== Enterococcus faecalis gatA Glutamyl-tRNA(Gln) amidotransferase subunit A [Q837V3] ==

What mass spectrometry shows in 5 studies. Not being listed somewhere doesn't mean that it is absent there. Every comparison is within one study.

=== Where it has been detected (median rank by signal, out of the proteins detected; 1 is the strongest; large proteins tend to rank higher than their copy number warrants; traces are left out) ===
cultured cells — rank 120 of 1700 (3 studies, 110 to 440)
biofilm (Proteus mirabilis with Enterococcus faecalis) — rank 430 of 5000 (1 study)

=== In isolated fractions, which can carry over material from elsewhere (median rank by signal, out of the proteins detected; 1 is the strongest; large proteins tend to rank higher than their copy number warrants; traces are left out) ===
cultured cells, soluble fraction — rank 170 of 1500 (1 study)